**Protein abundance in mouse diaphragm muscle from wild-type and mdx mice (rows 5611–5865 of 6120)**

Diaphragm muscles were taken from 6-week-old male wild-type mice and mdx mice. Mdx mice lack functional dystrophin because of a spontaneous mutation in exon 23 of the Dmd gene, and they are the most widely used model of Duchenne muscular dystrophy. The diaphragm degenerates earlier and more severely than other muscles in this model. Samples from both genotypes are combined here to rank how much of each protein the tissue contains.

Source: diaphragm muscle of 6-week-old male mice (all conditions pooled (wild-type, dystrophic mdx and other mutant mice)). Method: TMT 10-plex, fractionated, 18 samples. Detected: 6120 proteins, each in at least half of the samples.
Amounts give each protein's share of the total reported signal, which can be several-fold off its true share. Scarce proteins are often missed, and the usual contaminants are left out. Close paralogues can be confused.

rank	gene	protein name	amount (ppm)	detected in
5611	Gpsm1	G-protein-signaling modulator 1	6.5	18/18
5612	Trim32	E3 ubiquitin-protein ligase TRIM32	6.5	18/18
5613	Tpd52l1	Tumor protein D53	6.4	18/18
5614	Lmf1	Lipase maturation factor 1	6.4	9/18
5615	Phlda3	Pleckstrin homology-like domain family A member 3	6.4	9/18
5616	Cpeb3	Cytoplasmic polyadenylation element-binding protein 3	6.4	18/18
5617	Usp46/Usp12	Ubiquitin carboxyl-terminal hydrolase 46	6.4	9/18
5618	Wwp1	NEDD4-like E3 ubiquitin-protein ligase WWP1	6.4	18/18
5619	Nop9	Nucleolar protein 9	6.4	18/18
5620	Rasgef1b	Ras-GEF domain-containing family member 1B	6.3	18/18
5621	Becn1	Beclin-1	6.3	18/18
5622	Pom121	Nuclear envelope pore membrane protein POM 121	6.3	9/18
5623	Mphosph10	U3 small nucleolar ribonucleoprotein protein MPP10	6.3	18/18
5624	Q8R3Y5	Uncharacterized protein C19orf47 homolog	6.3	18/18
5625	D3Ertd751e	UPF0462 protein C4orf33 homolog	6.3	18/18
5626	Ndufb2	NADH dehydrogenase [ubiquinone] 1 beta subcomplex subunit 2, mitochondrial	6.3	18/18
5627	Slc33a1	Acetyl-coenzyme A transporter 1	6.3	18/18
5628	Serpine1	Plasminogen activator inhibitor 1	6.3	18/18
5629	Dvl2	Segment polarity protein dishevelled homolog DVL-2	6.3	16/18
5630	Tspan6	Tetraspanin-6	6.3	9/18
5631	Dmxl2	DmX-like protein 2	6.3	9/18
5632	Selenon	Selenoprotein N	6.3	18/18
5633	Polr1c	DNA-directed RNA polymerases I and III subunit RPAC1	6.3	18/18
5634	Shroom4	Protein Shroom4	6.2	9/18
5635	Pdss2	All trans-polyprenyl-diphosphate synthase PDSS2	6.2	18/18
5636	Shroom2	Protein Shroom2	6.2	18/18
5637	Maco1	Macoilin	6.2	9/18
5638	Asap3	Arf-GAP with SH3 domain, ANK repeat and PH domain-containing protein 3	6.2	9/18
5639	Mtrf1	Peptide chain release factor 1, mitochondrial	6.2	9/18
5640	Ttc9	Tetratricopeptide repeat protein 9A	6.2	18/18
5641	Scoc	Short coiled-coil protein	6.2	9/18
5642	Mturn	Maturin	6.2	18/18
5643	Rbm20	RNA-binding protein 20	6.2	18/18
5644	Orm2	Alpha-1-acid glycoprotein 2	6.2	18/18
5645	Pja1	E3 ubiquitin-protein ligase Praja-1	6.2	18/18
5646	Frzb	Secreted frizzled-related protein 3	6.2	18/18
5647	Mknk1	MAP kinase-interacting serine/threonine-protein kinase 1	6.2	18/18
5648	Atg9a	Autophagy-related protein 9A	6.2	18/18
5649	Sumf2	Inactive C-alpha-formylglycine-generating enzyme 2	6.1	9/18
5650	Gnmt	Glycine N-methyltransferase	6.1	18/18
5651	Plaur	Urokinase plasminogen activator surface receptor	6.1	18/18
5652	Ighv1-72/Ighv1-62-3/Ighv1-61	Ig heavy chain V region AC38 205.12	6.1	9/18
5653	Aig1	Androgen-induced gene 1 protein	6.1	18/18
5654	Aven	Cell death regulator Aven	6.1	18/18
5655	Rbfa	Putative ribosome-binding factor A, mitochondrial	6.1	18/18
5656	Nsmce3	Non-structural maintenance of chromosomes element 3 homolog	6.1	18/18
5657	Cnot9	CCR4-NOT transcription complex subunit 9	6.1	9/18
5658	Ncor2	Nuclear receptor corepressor 2	6.1	18/18
5659	Lsmem1	Leucine-rich single-pass membrane protein 1	6.1	18/18
5660	Aar2	Protein AAR2 homolog	6.1	18/18
5661	Bst1	ADP-ribosyl cyclase/cyclic ADP-ribose hydrolase 2	6.1	18/18
5662	Pex6	Peroxisomal ATPase PEX6	6.1	9/18
5663	Aldh3b1/Aldh3b3/Aldh3b2	Aldehyde dehydrogenase family 3 member B1	6	18/18
5664	Borcs7	BLOC-1-related complex subunit 7	6	9/18
5665	Adissp	Adipose-secreted signaling protein	6	18/18
5666	Pold2	DNA polymerase delta subunit 2	6	18/18
5667	Brwd1	Bromodomain and WD repeat-containing protein 1	6	9/18
5668	Dtnb	Dystrobrevin beta	6	18/18
5669	Ighg2b	Immunoglobulin heavy constant gamma 2B	6	18/18
5670	Itfg1	T-cell immunomodulatory protein	6	18/18
5671	Skap2	Src kinase-associated phosphoprotein 2	6	18/18
5672	Mvk	Mevalonate kinase	6	18/18
5673	Enpp2	Autotaxin	6	18/18
5674	Cbl	E3 ubiquitin-protein ligase CBL	6	9/18
5675	Tubb1	Tubulin beta-1 chain	5.9	18/18
5676	Spns1	Protein spinster homolog 1	5.9	9/18
5677	Kbtbd11	Kelch repeat and BTB domain-containing protein 11	5.9	18/18
5678	Lrrc14b	Leucine-rich repeat-containing protein 14B	5.9	9/18
5679	Rgl2	Ral guanine nucleotide dissociation stimulator-like 2	5.9	18/18
5680	Pbx1/Pbx3	Pre-B-cell leukemia transcription factor 1	5.9	9/18
5681	Sigmar1	Sigma non-opioid intracellular receptor 1	5.9	18/18
5682	Wac	WW domain-containing adapter protein with coiled-coil	5.9	18/18
5683	Sec24a	Protein transport protein Sec24A	5.9	9/18
5684	Slc2a1	Solute carrier family 2, facilitated glucose transporter member 1	5.8	18/18
5685	Dhx8	ATP-dependent RNA helicase DHX8	5.8	18/18
5686	Fastkd5	FAST kinase domain-containing protein 5, mitochondrial	5.8	18/18
5687	Kifap3	Kinesin-associated protein 3	5.8	18/18
5688	Map4k2	Mitogen-activated protein kinase kinase kinase kinase 2	5.8	18/18
5689	Ror2	Tyrosine-protein kinase transmembrane receptor ROR2	5.8	18/18
5690	Slc7a6os	Probable RNA polymerase II nuclear localization protein SLC7A6OS	5.8	18/18
5691	Plxnd1	Plexin-D1	5.8	18/18
5692	Gpr107	Protein GPR107	5.8	18/18
5693	Ccdc8	Coiled-coil domain-containing protein 8 homolog	5.8	18/18
5694	Trappc2	Trafficking protein particle complex subunit 2	5.8	18/18
5695	Rprd1a	Regulation of nuclear pre-mRNA domain-containing protein 1A	5.8	18/18
5696	P2rx4	P2X purinoceptor 4	5.8	18/18
5697	Spen	Msx2-interacting protein	5.8	18/18
5698	Ubac2	Ubiquitin-associated domain-containing protein 2	5.7	18/18
5699	Kdr	Vascular endothelial growth factor receptor 2	5.7	18/18
5700	Colgalt2	Procollagen galactosyltransferase 2	5.7	9/18
5701	Ankrd52	Serine/threonine-protein phosphatase 6 regulatory ankyrin repeat subunit C	5.7	9/18
5702	Maz	Myc-associated zinc finger protein	5.7	9/18
5703	Fyb1	FYN-binding protein 1	5.7	18/18
5704	Znf629/Ikzf5/Bcl11a/…	Zinc finger protein 629	5.7	9/18
5705	Dnaaf5	Dynein axonemal assembly factor 5	5.7	18/18
5706	Chd1l	Chromodomain-helicase-DNA-binding protein 1-like	5.6	18/18
5707	Gtf2e2	General transcription factor IIE subunit 2	5.6	9/18
5708	Rnaset2b/Rnaset2a	Ribonuclease T2-B	5.6	18/18
5709	Rnf11	RING finger protein 11	5.6	18/18
5710	Pafah1b3	Platelet-activating factor acetylhydrolase IB subunit alpha1	5.6	18/18
5711	Neurl2	Neuralized-like protein 2	5.6	18/18
5712	Rhbdf2	Inactive rhomboid protein 2	5.6	9/18
5713	Edrf1	Erythroid differentiation-related factor 1	5.6	9/18
5714	Med6	Mediator of RNA polymerase II transcription subunit 6	5.6	9/18
5715	Abca8a	ABC-type organic anion transporter ABCA8A	5.6	18/18
5716	Ston2	Stonin-2	5.6	18/18
5717	S100a14	Protein S100-A14	5.6	18/18
5718	Ddx54	ATP-dependent RNA helicase DDX54	5.5	18/18
5719	Alg14	UDP-N-acetylglucosamine transferase subunit ALG14	5.5	18/18
5720	Cgrrf1	Cell growth regulator with RING finger domain protein 1	5.5	18/18
5721	Wwp2	NEDD4-like E3 ubiquitin-protein ligase WWP2	5.5	9/18
5722	Klhdc10	Kelch domain-containing protein 10	5.5	18/18
5723	Gtpbp10	GTP-binding protein 10	5.5	18/18
5724	Mtmr3	Phosphatidylinositol-3,5-bisphosphate 3-phosphatase MTMR3	5.5	9/18
5725	Efcab5	EF-hand calcium-binding domain-containing protein 5	5.5	18/18
5726	Q9D7E4	UPF0449 protein C19orf25 homolog	5.5	18/18
5727	Mthfs	5-formyltetrahydrofolate cyclo-ligase	5.5	18/18
5728	Tyw1	S-adenosyl-L-methionine-dependent tRNA 4-demethylwyosine synthase TYW1	5.5	9/18
5729	Pomgnt2	Protein O-linked-mannose beta-1,4-N-acetylglucosaminyltransferase 2	5.5	18/18
5730	Dnase1l1	Deoxyribonuclease-1-like 1	5.5	18/18
5731	Exosc3	Exosome complex component RRP40	5.4	18/18
5732	Borcs6	BLOC-1-related complex subunit 6	5.4	18/18
5733	Sh3bp5	SH3 domain-binding protein 5	5.4	18/18
5734	Gatc	Glutamyl-tRNA(Gln) amidotransferase subunit C, mitochondrial	5.4	18/18
5735	Efnb1	Ephrin-B1	5.4	18/18
5736	Bad	Bcl2-associated agonist of cell death	5.4	18/18
5737	Nop14	Nucleolar protein 14	5.4	9/18
5738	Pitpnc1	Cytoplasmic phosphatidylinositol transfer protein 1	5.4	18/18
5739	Degs1	Sphingolipid delta(4)-desaturase DES1	5.4	9/18
5740	Cd48	CD48 antigen	5.4	9/18
5741	Fam91a1	Protein FAM91A1	5.4	9/18
5742	Rmdn2	Regulator of microtubule dynamics protein 2	5.4	9/18
5743	Glrx2	Glutaredoxin-2, mitochondrial	5.4	18/18
5744	Nt5m	5'(3')-deoxyribonucleotidase, mitochondrial	5.4	9/18
5745	Q8K207	Uncharacterized protein C1orf21 homolog	5.4	18/18
5746	Plekhf2	Pleckstrin homology domain-containing family F member 2	5.4	9/18
5747	Ddx50	ATP-dependent RNA helicase DDX50	5.4	9/18
5748	Gem	GTP-binding protein GEM	5.3	18/18
5749	Fam185a	Protein FAM185A	5.3	18/18
5750	Radil	Ras-associating and dilute domain-containing protein	5.3	18/18
5751	Plxdc1	Plexin domain-containing protein 1	5.3	9/18
5752	Cadm3	Cell adhesion molecule 3	5.3	18/18
5753	Rab3il1	Guanine nucleotide exchange factor for Rab-3A	5.3	18/18
5754	Abi2	Abl interactor 2	5.3	18/18
5755	Plscr3	Phospholipid scramblase 3	5.3	18/18
5756	Zeb1	Zinc finger E-box-binding homeobox 1	5.3	18/18
5757	Cdc40	Pre-mRNA-processing factor 17	5.3	18/18
5758	Aagab	Alpha- and gamma-adaptin-binding protein p34	5.3	18/18
5759	Fhip1b	FHF complex subunit HOOK-interacting protein 1B	5.3	9/18
5760	Cdk7	Cyclin-dependent kinase 7	5.2	9/18
5761	Nrbp2	Nuclear receptor-binding protein 2	5.2	18/18
5762	Cdkn1c	Cyclin-dependent kinase inhibitor 1C	5.2	18/18
5763	Jmjd1c	Probable JmjC domain-containing histone demethylation protein 2C	5.2	18/18
5764	Rsc1a1	Regulatory solute carrier protein family 1 member 1	5.2	9/18
5765	Fgf2	Fibroblast growth factor 2	5.2	18/18
5766	Rel	Proto-oncogene c-Rel	5.2	9/18
5767	Flt4	Vascular endothelial growth factor receptor 3	5.2	9/18
5768	Bach1	Transcription regulator protein BACH1	5.2	18/18
5769	Lig1	DNA ligase 1	5.2	18/18
5770	Pdlim2	PDZ and LIM domain protein 2	5.1	9/18
5771	Actr3b	Actin-related protein 3B	5.1	18/18
5772	Hdac7	Histone deacetylase 7	5.1	18/18
5773	Dpy19l1	Protein C-mannosyl-transferase DPY19L1	5.1	18/18
5774	Cyhr1	Cysteine and histidine-rich protein 1	5.1	9/18
5775	Hspa1l	Heat shock 70 kDa protein 1-like	5.1	18/18
5776	Tmed8	Protein TMED8	5.1	9/18
5777	Grpel2	GrpE protein homolog 2, mitochondrial	5.1	9/18
5778	Uqcc6	Ubiquinol-cytochrome c reductase complex assembly factor 6	5.1	18/18
5779	Znf280c	Zinc finger protein 280C	5	9/18
5780	Abca7	ATP-binding cassette sub-family A member 7	5	18/18
5781	Cep85	Centrosomal protein of 85 kDa	5	18/18
5782	Snx8	Sorting nexin-8	5	9/18
5783	Abcb1b	ATP-dependent translocase ABCB1	5	18/18
5784	Sh2b1	SH2B adapter protein 1	5	18/18
5785	Wdtc1	WD and tetratricopeptide repeats protein 1	5	18/18
5786	Agpat4	1-acyl-sn-glycerol-3-phosphate acyltransferase delta	5	9/18
5787	Sfswap	Splicing factor, suppressor of white-apricot homolog	5	18/18
5788	Wdr47	WD repeat-containing protein 47	5	9/18
5789	Clic3	Chloride intracellular channel protein 3	5	18/18
5790	Six1/Six2	Homeobox protein SIX1	4.9	18/18
5791	Tmem33	Transmembrane protein 33	4.9	18/18
5792	Ifih1	Interferon-induced helicase C domain-containing protein 1	4.9	18/18
5793	Grk6/Grk5	G protein-coupled receptor kinase 6	4.9	9/18
5794	Zcchc17	Zinc finger CCHC domain-containing protein 17	4.9	18/18
5795	Neurl4	Neuralized-like protein 4	4.9	18/18
5796	Pdgfrl	Platelet-derived growth factor receptor-like protein	4.9	18/18
5797	Cacul1	CDK2-associated and cullin domain-containing protein 1	4.9	18/18
5798	Eif4enif1	Eukaryotic translation initiation factor 4E transporter	4.9	9/18
5799	Rngtt	mRNA-capping enzyme	4.9	18/18
5800	Fndc3b	Fibronectin type III domain-containing protein 3B	4.9	18/18
5801	Smurf2	E3 ubiquitin-protein ligase SMURF2	4.9	18/18
5802	Scai	Protein SCAI	4.9	18/18
5803	Pdss1	All trans-polyprenyl-diphosphate synthase PDSS1	4.8	9/18
5804	Bloc1s2	Biogenesis of lysosome-related organelles complex 1 subunit 2	4.8	18/18
5805	Rpain	RPA-interacting protein	4.8	18/18
5806	Dlg3	Disks large homolog 3	4.8	9/18
5807	Cd302	CD302 antigen	4.8	9/18
5808	Zmynd11	Zinc finger MYND domain-containing protein 11	4.8	9/18
5809	Relb	Transcription factor RelB	4.8	9/18
5810	Wdr59	GATOR2 complex protein WDR59	4.8	9/18
5811	Pla2g4e	Cytosolic phospholipase A2 epsilon	4.7	9/18
5812	Prkab1	5'-AMP-activated protein kinase subunit beta-1	4.7	18/18
5813	Hpd	4-hydroxyphenylpyruvate dioxygenase	4.7	9/18
5814	Galc	Galactocerebrosidase	4.7	18/18
5815	Itga9	Integrin alpha-9	4.7	9/18
5816	Hapln1	Hyaluronan and proteoglycan link protein 1	4.7	18/18
5817	Gle1	mRNA export factor GLE1	4.6	9/18
5818	Brd7	Bromodomain-containing protein 7	4.6	18/18
5819	Nectin2	Nectin-2	4.6	18/18
5820	Rin1	Ras and Rab interactor 1	4.6	9/18
5821	Zfyve26	Zinc finger FYVE domain-containing protein 26	4.6	9/18
5822	Rbl2	Retinoblastoma-like protein 2	4.6	9/18
5823	Mphosph8	M-phase phosphoprotein 8	4.6	18/18
5824	Cfap36	Cilia- and flagella-associated protein 36	4.6	18/18
5825	Pcif1	mRNA (2'-O-methyladenosine-N(6)-)-methyltransferase	4.6	18/18
5826	Trim34a	E3 ubiquitin-protein ligase TRIM34A	4.5	18/18
5827	Wdr83	WD repeat domain-containing protein 83	4.5	9/18
5828	R3hcc1l	Coiled-coil domain-containing protein R3HCC1L	4.5	18/18
5829	Galnt17	Polypeptide N-acetylgalactosaminyltransferase 17	4.5	9/18
5830	Matn3	Matrilin-3	4.5	18/18
5831	Paat	ATPase PAAT	4.5	18/18
5832	Tox3/Tox4/Tox	TOX high mobility group box family member 3	4.5	9/18
5833	Scarf2	Scavenger receptor class F member 2	4.5	18/18
5834	Nedd1	Protein NEDD1	4.4	9/18
5835	Prps2	Ribose-phosphate pyrophosphokinase 2	4.4	18/18
5836	Dcun1d3	DCN1-like protein 3	4.4	18/18
5837	Farp2	FERM, ARHGEF and pleckstrin domain-containing protein 2	4.4	18/18
5838	Klhl30	Kelch-like protein 30	4.4	18/18
5839	Fam76b	Protein FAM76B	4.4	9/18
5840	Gtpbp2	GTP-binding protein 2	4.4	18/18
5841	Sumf1	Formylglycine-generating enzyme	4.3	18/18
5842	Smg6	Telomerase-binding protein EST1A	4.3	18/18
5843	Ptpn14	Tyrosine-protein phosphatase non-receptor type 14	4.3	9/18
5844	Rhbdf1	Inactive rhomboid protein 1	4.3	18/18
5845	Taf5	Transcription initiation factor TFIID subunit 5	4.3	18/18
5846	Dpf3/Dpf1	Zinc finger protein DPF3	4.3	9/18
5847	Q9CYI0	Protein Njmu-R1	4.3	18/18
5848	Mib2	E3 ubiquitin-protein ligase MIB2	4.3	18/18
5849	Fgd3	FYVE, RhoGEF and PH domain-containing protein 3	4.3	18/18
5850	Frem2	FRAS1-related extracellular matrix protein 2	4.3	18/18
5851	Mettl13	eEF1A lysine and N-terminal methyltransferase	4.2	18/18
5852	Map2	Microtubule-associated protein 2	4.2	18/18
5853	Arl14ep	ARL14 effector protein	4.2	9/18
5854	Otud3	OTU domain-containing protein 3	4.2	9/18
5855	Kdsr	3-ketodihydrosphingosine reductase	4.2	9/18
5856	Itga3	Integrin alpha-3	4.2	9/18
5857	Slc39a10	Zinc transporter ZIP10	4.2	9/18
5858	Mylk4	Myosin light chain kinase family member 4	4.2	18/18
5859	Rcor1	REST corepressor 1	4.2	18/18
5860	Ptx3	Pentraxin-related protein PTX3	4.1	18/18
5861	Smco1	Single-pass membrane and coiled-coil domain-containing protein 1	4.1	18/18
5862	Pdxp	Chronophin	4.1	18/18
5863	Ifrd1	Interferon-related developmental regulator 1	4.1	18/18
5864	Vav2	Guanine nucleotide exchange factor VAV2	4.1	18/18
5865	Dpys	Dihydropyrimidinase	4.1	18/18